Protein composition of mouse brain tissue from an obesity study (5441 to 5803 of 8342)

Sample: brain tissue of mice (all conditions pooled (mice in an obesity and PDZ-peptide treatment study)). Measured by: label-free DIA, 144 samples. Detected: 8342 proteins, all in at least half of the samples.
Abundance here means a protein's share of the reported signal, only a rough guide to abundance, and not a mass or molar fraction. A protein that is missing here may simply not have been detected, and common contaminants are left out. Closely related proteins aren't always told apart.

DNA-directed RNA polymerases I and III subunit RPAC2 (Polr1d): 6.1 ppm, found in 143 of 144
Ubiquitin thioesterase otulin (Otulin): 6.1 ppm
A-kinase anchor protein SPHKAP (Sphkap): 6.1 ppm, found in 143 of 144
Carbonic anhydrase 5B, mitochondrial (Ca5b): 6.1 ppm, found in 141 of 144
Afamin (Afm): 6.1 ppm
Zinc finger CCHC domain-containing protein 17 (Zcchc17): 6.1 ppm
KICSTOR complex protein ITFG2 (Itfg2): 6.1 ppm
phosphatidylinositol-3,4-bisphosphate 4-phosphatase (Inpp4b): 6.1 ppm
Small nuclear ribonucleoprotein Sm D1 (Snrpd1): 6.1 ppm
Maspardin (Spg21): 6.1 ppm
Replication protein A 14 kDa subunit (Rpa3): 6.1 ppm
Autophagy-related protein 101 (Atg101): 6.1 ppm
Dynein light chain Tctex-type 3 (Dynlt3): 6.1 ppm, found in 142 of 144
N-acyl-phosphatidylethanolamine-hydrolyzing phospholipase D (Napepld): 6.1 ppm
F-box/WD repeat-containing protein 11 (Fbxw11): 6 ppm
Nucleolar RNA helicase 2 (Ddx21): 6 ppm
NF-kappa-B essential modulator (Ikbkg): 6 ppm
Rhomboid-related protein 3 (Rhbdl3): 6 ppm, found in 137 of 144
Nucleolar protein 1 (Nop2): 6 ppm
eEF1A lysine and N-terminal methyltransferase (Mettl13): 6 ppm
Protein SERAC1 (Serac1): 6 ppm
Beta-glucuronidase (Gusb): 6 ppm
Iron-sulfur cluster assembly factor IBA57, mitochondrial (Iba57): 6 ppm
Protocadherin gamma-C5 (Pcdhgc5): 6 ppm, found in 139 of 144
Reticulon-4 receptor (Rtn4r): 6 ppm, found in 137 of 144
Chimaerin (Chn2): 6 ppm
Oxysterol-binding protein 2 (Osbp2): 6 ppm
Lipid droplet-regulating VLDL assembly factor AUP1 (Aup1): 6 ppm
Fatty-acid amide hydrolase 1 (Faah): 6 ppm
Mitogen-activated protein kinase kinase kinase kinase (Map4k3): 6 ppm
DENN domain-containing protein 5B (Dennd5b): 6 ppm
tRNA wybutosine-synthesizing protein 5 (Tyw5): 6 ppm
von Willebrand factor A domain-containing protein 1 (Vwa1): 6 ppm
Cytochrome c oxidase subunit 4 isoform 2, mitochondrial (Cox4i2): 6 ppm, found in 143 of 144
Pre-mRNA-processing factor 40 homolog B (Prpf40b): 6 ppm
Protein capicua homolog (Cic): 6 ppm
Alpha-1A adrenergic receptor (Adra1a): 6 ppm, found in 134 of 144
Zinc finger CCCH domain-containing protein 14 (Zc3h14): 6 ppm
EF-hand calcium binding domain 3 (Efcab3): 6 ppm, found in 143 of 144
Succinate dehydrogenase assembly factor 3, mitochondrial (Sdhaf3): 6 ppm
Protein HGH1 homolog (Hgh1): 6 ppm
Cadherin-5 (Cdh5): 6 ppm
Serine/threonine-protein kinase PAK 5 (Pak5): 6 ppm
Leucine-rich repeat-containing protein 49 (Lrrc49): 6 ppm, found in 143 of 144
Transcriptional repressor p66-beta (Gatad2b): 6 ppm
Serine/threonine-protein phosphatase 2A 55 kDa regulatory subunit B beta isoform (Ppp2r2b): 6 ppm
AN1-type zinc finger protein 1 (Zfand1): 6 ppm
Glutathione peroxidase 3 (Gpx3): 6 ppm, found in 143 of 144
Phosphopantothenoylcysteine decarboxylase (Ppcdc): 6 ppm
Slc35a4: 5.9 ppm
Phosphorylated adapter RNA export protein (Phax): 5.9 ppm
Nuclear factor 1 X-type (Nfix): 5.9 ppm
Prolyl 4-hydroxylase subunit alpha-1 (P4ha1): 5.9 ppm
Splicing regulatory glutamine/lysine-rich protein 1 (Srek1): 5.9 ppm
Junctophilin-4 (Jph4): 5.9 ppm
Protein RIC-3 (Ric3): 5.9 ppm, found in 140 of 144
Tubulin polyglutamylase complex subunit 1 (Tpgs1): 5.9 ppm
Roundabout guidance receptor 2 (Robo2): 5.9 ppm
Neuronal tyrosine-phosphorylated phosphoinositide-3-kinase adapter 1 (Nyap1): 5.9 ppm
Solute carrier family 25 member 33 (Slc25a33): 5.9 ppm, found in 142 of 144
Integrin alpha-1 (Itga1): 5.9 ppm
PTB-containing, cubilin and LRP1-interacting protein (Pid1): 5.9 ppm
Transmembrane protein 132B (Tmem132b): 5.9 ppm, found in 141 of 144
DNA repair protein RAD50 (Rad50): 5.9 ppm
MORN repeat-containing protein 4 (Morn4): 5.9 ppm
Single-strand selective monofunctional uracil DNA glycosylase (Smug1): 5.9 ppm
Coronin-6 (Coro6): 5.9 ppm
Leishmanolysin-like peptidase (Lmln): 5.9 ppm, found in 115 of 144
Lysine-specific demethylase PHF2 (Phf2): 5.9 ppm
Kinase non-catalytic C-lobe domain-containing protein 1 (Kndc1): 5.9 ppm
Oligosaccharyltransferase complex subunit OSTC (Ostc): 5.9 ppm, found in 143 of 144
Archaemetzincin-2 (Amz2): 5.9 ppm
EGF domain-specific O-linked N-acetylglucosamine transferase (Eogt): 5.9 ppm
DNA-directed RNA polymerase II subunit RPB7 (Polr2g): 5.9 ppm
Janus kinase and microtubule interacting protein 2 (Jakmip2): 5.9 ppm
Galectin-3 (Lgals3): 5.9 ppm, found in 136 of 144
Small ribosomal subunit protein mS40 (Mrps18b): 5.9 ppm
Tubby protein (Tub): 5.9 ppm
Syntaxin 18 (Stx18): 5.9 ppm
Peptidyl-prolyl cis-trans isomerase-like 3 (Ppil3): 5.9 ppm
Pro-opiomelanocortin (Pomc): 5.9 ppm, found in 138 of 144
Anoctamin-10 (Ano10): 5.8 ppm
Sodium/potassium/calcium exchanger 3 (Slc24a3): 5.8 ppm, found in 143 of 144
Synemin (Synm): 5.8 ppm
Serine/threonine-protein kinase VRK1 (Vrk1): 5.8 ppm
ubiquitinyl hydrolase 1 (Usp35): 5.8 ppm
Serine/threonine-protein kinase LMTK1 (Aatk): 5.8 ppm
USP6 N-terminal-like protein (Usp6nl): 5.8 ppm, found in 137 of 144
2-(3-amino-3-carboxypropyl)histidine synthase subunit 1 (Dph1): 5.8 ppm
Protein FAM133B (Fam133b): 5.8 ppm, found in 139 of 144
Transmembrane protein 119 (Tmem119): 5.8 ppm
Vinexin (Sorbs3): 5.8 ppm
Plasma protease C1 inhibitor (Serping1): 5.8 ppm
Transmembrane protein 121B (Tmem121b): 5.8 ppm, found in 137 of 144
Pogo transposable element with ZNF domain (Pogz): 5.8 ppm
Mitochondrial antiviral-signaling protein (Mavs): 5.8 ppm
E3 ubiquitin-protein ligase BRE1B (Rnf40): 5.8 ppm
Carboxypeptidase Q (Cpq): 5.8 ppm
HIG1 domain family member 1A, mitochondrial (Higd1a): 5.8 ppm
Copine-7 (Cpne7): 5.8 ppm, found in 128 of 144
EP300-interacting inhibitor of differentiation 2 (Eid2): 5.8 ppm, found in 142 of 144
Protein YIF1B (Yif1b): 5.8 ppm
Multiple epidermal growth factor-like domains protein 8 (Megf8): 5.8 ppm
Selenoprotein F (Selenof): 5.8 ppm
Protein 4.2 (Epb42): 5.8 ppm
Intraflagellar transport protein 81 homolog (Ift81): 5.8 ppm
StAR-related lipid transfer protein 7, mitochondrial (Stard7): 5.8 ppm
NGFI-A-binding protein 2 (Nab2): 5.8 ppm, found in 138 of 144
SLIT and NTRK-like protein 1 (Slitrk1): 5.8 ppm
Myogenesis-regulating glycosidase (Myorg): 5.8 ppm, found in 140 of 144
Rho guanine nucleotide exchange factor 10-like protein (Arhgef10l): 5.8 ppm
tRNA (34-2'-O)-methyltransferase regulator WDR6 (Wdr6): 5.8 ppm
Serine/threonine-protein kinase LMTK2 (Lmtk2): 5.8 ppm
Protein tyrosine phosphatase domain-containing protein 1 (Ptpdc1): 5.8 ppm
Transcription initiation factor TFIID subunit 5 (Taf5): 5.8 ppm, found in 143 of 144
Calmodulin-lysine N-methyltransferase (Camkmt): 5.8 ppm, found in 143 of 144
BAG family molecular chaperone regulator 2 (Bag2): 5.8 ppm
Polyisoprenoid diphosphate/phosphate phosphohydrolase PLPP6 (Plpp6): 5.8 ppm
ADP-ribosylation factor-binding protein GGA2 (Gga2): 5.8 ppm, found in 138 of 144
DNA methyltransferase 1-associated protein 1 (Dmap1): 5.8 ppm
Kallikrein 1-related peptidase b26 (Klk1b26): 5.8 ppm, found in 100 of 144
Prostaglandin G/H synthase 1 (Ptgs1): 5.8 ppm
Bridge-like lipid transfer protein family member 3B (Bltp3b): 5.8 ppm
PAN2-PAN3 deadenylation complex catalytic subunit Pan2 (Pan2): 5.8 ppm, found in 108 of 144
B-cell CLL/lymphoma 7 protein family member A (Bcl7a): 5.8 ppm
Biotin--protein ligase (Hlcs): 5.8 ppm
Tetratricopeptide repeat protein 5 (Ttc5): 5.7 ppm
Multiple inositol polyphosphate phosphatase 1 (Minpp1): 5.7 ppm
Sodium-dependent multivitamin transporter (Slc5a6): 5.7 ppm
Anaphase-promoting complex subunit 1 (Anapc1): 5.7 ppm
Laminin subunit beta-1 (Lamb1): 5.7 ppm
Peroxisomal acyl-coenzyme A oxidase 3 (Acox3): 5.7 ppm
Sentrin-specific protease 7 (Senp7): 5.7 ppm
GPI alpha-1,2-mannosyltransferase 3 (Pigb): 5.7 ppm, found in 113 of 144
E3 ubiquitin-protein ligase TRIP12 (Trip12): 5.7 ppm
Sorting nexin-19 (Snx19): 5.7 ppm
Polyphosphoinositide phosphatase (Fig4): 5.7 ppm
COUP transcription factor 2 (Nr2f2/Nr2f1): 5.7 ppm, found in 143 of 144
DnaJ homolog subfamily C member 30, mitochondrial (Dnajc30): 5.7 ppm, found in 143 of 144
RNA-binding protein 5 (Rbm5): 5.7 ppm
Exosome complex component 10 (Exosc10): 5.7 ppm
Ceramide-1-phosphate transfer protein (Cptp): 5.7 ppm
Prepronociceptin (Pnoc): 5.7 ppm, found in 138 of 144
Transmembrane protein 130 (Tmem130): 5.7 ppm, found in 143 of 144
Ras association domain-containing protein 2 (Rassf2): 5.7 ppm
Globin d1 (Hbq1b): 5.7 ppm, found in 143 of 144
tRNA (guanine(26)-N(2))-dimethyltransferase (Trmt1): 5.7 ppm
LYR motif-containing protein 9 (Lyrm9): 5.7 ppm
FYVE, RhoGEF and PH domain-containing protein 1 (Fgd1): 5.7 ppm
Optineurin (Optn): 5.7 ppm
Protein PTHB1 (Bbs9): 5.7 ppm, found in 143 of 144
Paired amphipathic helix protein Sin3a (Sin3a): 5.7 ppm
Cytoplasmic tRNA 2-thiolation protein 2 (Ctu2): 5.7 ppm
Histone deacetylase 3 (Hdac3): 5.7 ppm
Peptidyl-prolyl cis-trans isomerase FKBP5 (Fkbp5): 5.7 ppm
X-ray repair cross-complementing protein 5 (Xrcc5): 5.7 ppm
STE20-related kinase adapter protein alpha (Strada): 5.7 ppm
Patatin-like phospholipase domain-containing protein 6 (Pnpla6): 5.7 ppm
Krev interaction trapped protein 1 (Krit1): 5.7 ppm
2-(3-amino-3-carboxypropyl)histidine synthase subunit 2 (Dph2): 5.7 ppm
Centrosomal protein of 164 kDa (Cep164): 5.7 ppm, found in 131 of 144
Dual 3',5'-cyclic-AMP and -GMP phosphodiesterase 11A (Pde11a): 5.7 ppm, found in 122 of 144
Sushi domain containing 5 (Susd5): 5.7 ppm
Protein-L-isoaspartate O-methyltransferase domain-containing protein 2 (Pcmtd2): 5.7 ppm
Soluble calcium-activated nucleotidase 1 (Cant1): 5.7 ppm, found in 143 of 144
Occludin (Ocln): 5.7 ppm
Protein-lysine N-trimethyltransferase SMYD5 (Smyd5): 5.7 ppm
Multiple coagulation factor deficiency protein 2 homolog (Mcfd2): 5.7 ppm
Aspartyl/asparaginyl beta-hydroxylase (Asph): 5.7 ppm
Ras-related C3 botulinum toxin substrate 2 (Rac2): 5.7 ppm, found in 140 of 144
Ubiquitin-associated protein 2 (Ubap2): 5.7 ppm
KxDL motif-containing protein 1 (Kxd1): 5.7 ppm, found in 140 of 144
ATPase MORC2A (Morc2a): 5.7 ppm
EH domain-binding protein 1-like protein 1 (Ehbp1l1): 5.7 ppm, found in 138 of 144
Interferon regulatory factor 2-binding protein 1 (Irf2bp1): 5.7 ppm
Transcription elongation factor SPT5 (Supt5h): 5.7 ppm
Glyceraldehyde-3-phosphate dehydrogenase, testis-specific (Gapdhs): 5.6 ppm
Lactadherin (Mfge8): 5.6 ppm
Cytosolic carboxypeptidase 1 (Agtpbp1): 5.6 ppm
Leucine-rich repeat-containing protein 4C (Lrrc4c): 5.6 ppm, found in 143 of 144
Protein IWS1 homolog (Iws1): 5.6 ppm
Probable tRNA(His) guanylyltransferase (Thg1l): 5.6 ppm
Transmembrane protein 41B (Tmem41b): 5.6 ppm
Type II inositol 1,4,5-trisphosphate 5-phosphatase (Inpp5b): 5.6 ppm
Fas apoptotic inhibitory molecule 1 (Faim): 5.6 ppm
Cullin-associated NEDD8-dissociated protein 2 (Cand2): 5.6 ppm
Rho-related GTP-binding protein RhoC (Rhoc): 5.6 ppm, found in 143 of 144
Inositol hexakisphosphate and diphosphoinositol-pentakisphosphate kinase 2 (Ppip5k2): 5.6 ppm
Uncharacterized protein CXorf38 homolog (Q8C5K5): 5.6 ppm, found in 142 of 144
F-box only protein 4 (Fbxo4): 5.6 ppm
Pleckstrin homology domain-containing family A member 1 (Plekha1): 5.6 ppm
Serine palmitoyltransferase 2 (Sptlc2): 5.6 ppm, found in 142 of 144
Myotubularin-related protein 12 (Mtmr12): 5.6 ppm
AKT-interacting protein (Aktip): 5.6 ppm
Sialidase-1 (Neu1): 5.6 ppm, found in 143 of 144
Adherens junction-associated protein 1 (Ajap1): 5.6 ppm
Poly(rC)-binding protein 4 (Pcbp4): 5.6 ppm
Cell division cycle protein 27 homolog (Cdc27): 5.6 ppm
Sorting nexin-11 (Snx11): 5.6 ppm
Glutamate receptor-interacting protein 1 (Grip1): 5.6 ppm
Alanine--tRNA ligase, mitochondrial (Aars2): 5.6 ppm
SURP and G-patch domain-containing protein 1 (Sugp1): 5.6 ppm
Centriolar coiled-coil protein of 110 kDa (Ccp110): 5.6 ppm
LIM domain and actin-binding protein 1 (Lima1): 5.6 ppm
Phospholipid-transporting ATPase ABCA1 (Abca1): 5.6 ppm
DnaJ heat shock protein family (Hsp40) member B5 (Dnajb5): 5.6 ppm
TP53-regulated inhibitor of apoptosis 1 (Triap1): 5.6 ppm
Suppression of tumorigenicity 18 protein (St18): 5.6 ppm
Islet cell autoantigen 1-like protein (Ica1l): 5.6 ppm
Contactin-6 (Cntn6): 5.6 ppm
Chloride channel protein 2 (Clcn2): 5.6 ppm
EF-hand domain-containing protein D1 (Efhd1): 5.6 ppm
Ephrin-B1 (Efnb1): 5.6 ppm
Cullin-9 (Cul9): 5.6 ppm
Long-chain fatty acid transport protein 2 (Slc27a2): 5.6 ppm
Phosphatidylserine decarboxylase proenzyme, mitochondrial (Pisd): 5.6 ppm
Ectopic P granules protein 5 homolog (Epg5): 5.6 ppm
General transcription factor IIF subunit 1 (Gtf2f1): 5.6 ppm
Ras-related GTP-binding protein C (Rragc): 5.6 ppm
Glutathione hydrolase 5 proenzyme (Ggt5): 5.5 ppm
N-terminal amino-acid N(alpha)-acetyltransferase NatA (Naa12): 5.5 ppm
Alpha-taxilin (Txlna): 5.5 ppm
Torsin-1A-interacting protein 2 (Tor1aip2): 5.5 ppm, found in 143 of 144
Serine/threonine-protein kinase 4 (Stk4): 5.5 ppm
Gamma-butyrobetaine dioxygenase (Bbox1): 5.5 ppm, found in 133 of 144
Serine/threonine-protein phosphatase 2B catalytic subunit gamma isoform (Ppp3cc): 5.5 ppm
V-type proton ATPase subunit d 2 (Atp6v0d2): 5.5 ppm, found in 130 of 144
SH3 domain-binding protein 1 (Sh3bp1): 5.5 ppm
Prolyl 3-hydroxylase OGFOD1 (Ogfod1): 5.5 ppm
Negative elongation factor B (Nelfb): 5.5 ppm
Sodium/hydrogen exchanger 8 (Slc9a8): 5.5 ppm, found in 143 of 144
Protein preY, mitochondrial (Pyurf): 5.5 ppm, found in 138 of 144
Pre-B-cell leukemia transcription factor-interacting protein 1 (Pbxip1): 5.5 ppm
Cytochrome c oxidase assembly factor 6 homolog (Coa6): 5.5 ppm
Glomulin (Glmn): 5.5 ppm
Queuine tRNA-ribosyltransferase catalytic subunit 1 (Qtrt1): 5.5 ppm
Ras-related protein Rab-17 (Rab17): 5.5 ppm, found in 143 of 144
CDC42 small effector protein 2 (Cdc42se2): 5.5 ppm
LHFPL tetraspan subfamily member 2 protein (Lhfpl2): 5.5 ppm, found in 106 of 144
Transmembrane protein 169 (Tmem169): 5.5 ppm, found in 132 of 144
Filamin A-interacting protein 1-like (Filip1l): 5.5 ppm, found in 113 of 144
Ubiquitin carboxyl-terminal hydrolase 20 (Usp20): 5.5 ppm
L-threonine aldolase (Tha1): 5.5 ppm
Uncharacterized protein C1orf50 homolog (Q5EBG8): 5.5 ppm
Solute carrier family 25 member 36 (Slc25a36): 5.5 ppm
Cytosolic iron-sulfur assembly component 2A (Ciao2a): 5.5 ppm
Interferon-induced, double-stranded RNA-activated protein kinase (Eif2ak2): 5.5 ppm
ATP-binding cassette sub-family G member 1 (Abcg1): 5.5 ppm
Cleavage and polyadenylation specificity factor subunit 3 (Cpsf3): 5.5 ppm
Sodium/potassium-transporting ATPase subunit beta-1-interacting protein 1 (Nkain1): 5.5 ppm, found in 141 of 144
Pleckstrin homology domain-containing family M member 2 (Plekhm2): 5.5 ppm
Nicolin-1 (Nicn1): 5.5 ppm
SLIT and NTRK-like protein 5 (Slitrk5): 5.5 ppm
Pumilio homolog 1 (Pum1): 5.5 ppm
Polypeptide N-acetylgalactosaminyltransferase 2 (Galnt2): 5.5 ppm
Carbamoyl-phosphate synthase [ammonia], mitochondrial (Cps1): 5.4 ppm
D-ribitol-5-phosphate cytidylyltransferase (Crppa): 5.4 ppm
Transcription elongation factor SPT4-A (Supt4h1a/Supt4h1b): 5.4 ppm, found in 138 of 144
Coiled-coil domain-containing protein 12 (Ccdc12): 5.4 ppm
Charged multivesicular body protein 5 (Chmp5): 5.4 ppm
Serine dehydratase-like (Sdsl): 5.4 ppm
Cxx1c protein (Rtl8c): 5.4 ppm
Elongator complex protein 6 (Elp6): 5.4 ppm
Mitogen-activated protein kinase kinase kinase kinase 5 (Map4k5): 5.4 ppm
Fractalkine (Cx3cl1): 5.4 ppm, found in 143 of 144
Serine incorporator 3 (Serinc3): 5.4 ppm, found in 143 of 144
Tyrosine-protein kinase (Jak1): 5.4 ppm
Histone deacetylase 1 (Hdac1): 5.4 ppm
Kelch-like protein 3 (Klhl3): 5.4 ppm, found in 143 of 144
PH domain leucine-rich repeat-containing protein phosphatase 2 (Phlpp2): 5.4 ppm
Tectonin beta-propeller repeat containing 2 (Tecpr2): 5.4 ppm
Tapasin (Tapbp): 5.4 ppm, found in 132 of 144
Peptide chain release factor 1-like, mitochondrial (Mtrf1l): 5.4 ppm
InaD-like protein (Patj): 5.4 ppm
Arginine/serine-rich coiled-coil protein 2 (Rsrc2): 5.4 ppm
F-BAR and double SH3 domains protein 2 (Fchsd2): 5.4 ppm
Arf-GAP with Rho-GAP domain, ANK repeat and PH domain-containing protein 1 (Arap1): 5.4 ppm
Nuclear receptor-binding factor 2 (Nrbf2): 5.4 ppm
Nuclear RNA export factor 1 (Nxf1): 5.4 ppm
SPARC-related modular calcium-binding protein 1 (Smoc1): 5.4 ppm, found in 121 of 144
Ribosomal protein S6 kinase delta-1 (Rps6kc1): 5.4 ppm
Ubiquitin-conjugating enzyme E2 G2 (Ube2g2): 5.4 ppm
Sphingosine-1-phosphate phosphatase 1 (Sgpp1): 5.4 ppm, found in 110 of 144
Ribosome biogenesis regulatory protein homolog (Rrs1): 5.4 ppm, found in 143 of 144
Arylsulfatase G (Arsg): 5.4 ppm, found in 143 of 144
Bifunctional polynucleotide phosphatase/kinase (Pnkp): 5.4 ppm
RING finger and SPRY domain-containing protein 1 (Rspry1): 5.4 ppm
GRB10-interacting GYF protein 1 (Gigyf1): 5.4 ppm
Protein phosphatase 1 regulatory subunit 14C (Ppp1r14c): 5.4 ppm
Metallo-beta-lactamase domain-containing protein 1 (Mblac1): 5.4 ppm
Histone-lysine N-methyltransferase SMYD3 (Smyd3): 5.4 ppm
Alpha/beta hydrolase domain-containing protein 17A (Abhd17a): 5.4 ppm
TraB domain-containing protein (Trabd): 5.4 ppm
Caveolin-2 (Cav2): 5.4 ppm
2-oxoglutarate and iron-dependent oxygenase domain-containing protein 3 (Ogfod3): 5.4 ppm, found in 134 of 144
PH domain leucine-rich repeat-containing protein phosphatase 1 (Phlpp1): 5.4 ppm
Zinc finger MYM-type protein 2 (Zmym2): 5.4 ppm
Exosome complex component RRP45 (Exosc9): 5.4 ppm
Nuclear pore complex protein Nup153 (Nup153): 5.4 ppm
WD repeat-containing protein 20 (Wdr20): 5.4 ppm
Unconventional myosin-Ie (Myo1e): 5.4 ppm
Thrombospondin-1 (Thbs1): 5.4 ppm
DnaJ homolog subfamily C member 2 (Dnajc2): 5.4 ppm
Fermitin family homolog 3 (Fermt3): 5.3 ppm
Phospholipid-transporting ATPase ABCA3 (Abca3): 5.3 ppm
Neuroendocrine convertase 1 (Pcsk1): 5.3 ppm
RAD50-interacting protein 1 (Rint1): 5.3 ppm
Merlin (Nf2): 5.3 ppm
DENN domain-containing protein 4B (Dennd4b): 5.3 ppm
Ribosomal oxygenase 1 (Riox1): 5.3 ppm
Leucine-rich repeat neuronal protein 1 (Lrrn1): 5.3 ppm
Carboxy-terminal domain RNA polymerase II polypeptide A small phosphatase 1 (Ctdsp1): 5.3 ppm
Oxysterol-binding protein-related protein 11 (Osbpl11): 5.3 ppm
Adhesion G protein-coupled receptor B3 (Adgrb3): 5.3 ppm
LBH domain containing 2 (Lbhd2): 5.3 ppm, found in 118 of 144
Cyclin-dependent kinase 5 activator 2 (Cdk5r2): 5.3 ppm
Nuclear receptor corepressor 2 (Ncor2): 5.3 ppm
HBS1-like protein (Hbs1l): 5.3 ppm
Protein Njmu-R1 (5730455P16Rik): 5.3 ppm
Repulsive guidance molecule A (Rgma): 5.3 ppm
Beta-catenin-interacting protein 1 (Ctnnbip1): 5.3 ppm
Fibroblast growth factor receptor 1 (Fgfr1): 5.3 ppm
3-hydroxy-3-methylglutaryl-CoA lyase, cytoplasmic (Hmgcll1): 5.3 ppm
Zinc finger protein-like 1 (Zfpl1): 5.3 ppm
Myocyte-specific enhancer factor 2D (Mef2d): 5.3 ppm
E3 ubiquitin-protein ligase Praja-1 (Pja1): 5.3 ppm
Acetyl-coenzyme A transporter 1 (Slc33a1): 5.3 ppm
Laminin subunit alpha-4 (Lama4): 5.3 ppm
EKC/KEOPS complex subunit Tp53rkb (Tp53rkb): 5.3 ppm
Platelet endothelial cell adhesion molecule (Pecam1): 5.3 ppm
RIKEN cDNA 1500009L16 gene (1500009L16Rik): 5.3 ppm
N-alpha-acetyltransferase 38, NatC auxiliary subunit (Naa38): 5.3 ppm
Telomeric repeat-binding factor 2-interacting protein 1 (Terf2ip): 5.3 ppm
EKC/KEOPS complex subunit Tprkb (Tprkb): 5.3 ppm
Large ribosomal subunit protein bL20m (Mrpl20): 5.3 ppm
Cyclic AMP-dependent transcription factor ATF-2 (Atf2): 5.3 ppm
Kinase suppressor of Ras 2 (Ksr2): 5.3 ppm
RNA cytidine acetyltransferase (Nat10): 5.3 ppm
Short-chain dehydrogenase/reductase 3 (Dhrs3): 5.3 ppm, found in 107 of 144
Protein bicaudal D homolog 2 (Bicd2): 5.3 ppm
Peptidyl-prolyl cis-trans isomerase-like 4 (Ppil4): 5.3 ppm
Nuclear speckle splicing regulatory protein 1 (Nsrp1): 5.3 ppm
COMM domain-containing protein 8 (Commd8): 5.3 ppm
Histone H3.2 (H3c2): 5.3 ppm, found in 128 of 144
Biogenesis of lysosome-related organelles complex 1 subunit 4 (Bloc1s4): 5.3 ppm
Cell growth regulator with EF hand domain protein 1 (Cgref1): 5.3 ppm, found in 127 of 144
Transcription factor 4 (Tcf4): 5.3 ppm, found in 123 of 144
Protein S100-A4 (S100a4): 5.3 ppm
Rho GTPase-activating protein 27 (Arhgap27): 5.3 ppm
Lysosomal alpha-mannosidase (Man2b1): 5.2 ppm
Rho guanine nucleotide exchange factor 18 (Arhgef18): 5.2 ppm
Serine/threonine-protein phosphatase 4 regulatory subunit 2 (Ppp4r2): 5.2 ppm
Angiomotin (Amot): 5.2 ppm
5-taurinomethyluridine-[tRNA] synthase subunit MTO1, mitochondrial (Mto1): 5.2 ppm
Atypical kinase COQ8B, mitochondrial (Coq8b): 5.2 ppm
Ubiquitin carboxyl-terminal hydrolase 30 (Usp30): 5.2 ppm
Histone lysine demethylase PHF8 (Phf8): 5.2 ppm, found in 139 of 144
Nexilin (Nexn): 5.2 ppm, found in 127 of 144
Transcription initiation factor IIB (Gtf2b): 5.2 ppm
Sprouty-related, EVH1 domain-containing protein 3 (Spred3): 5.2 ppm, found in 143 of 144
Ufm1-specific protease 1 (Ufsp1): 5.2 ppm, found in 143 of 144
R3H domain containing 1 (R3hdm1): 5.2 ppm
CGG triplet repeat-binding protein 1 (Cggbp1): 5.2 ppm